## Neutral amino acid uniporter 4 (Slc36a4) in Mus musculus [Q8CH36]

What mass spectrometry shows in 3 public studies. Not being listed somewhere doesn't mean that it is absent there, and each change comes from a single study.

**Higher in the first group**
• DSS colitis day 80 vs healthy, in decellularized extracellular matrix of colon from mice: 2.4x (n=5)

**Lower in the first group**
• 4 weeks vs 1 week of age, in brain of C57BL/6J mice: 4.1x (n=9)

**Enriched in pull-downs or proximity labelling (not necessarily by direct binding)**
• LysoTag lysosome IP vs mock IP, in anti-HA pull-downs from homozygous VPS35 D620N knock-in mouse embryonic fibroblasts: 10x (n=6)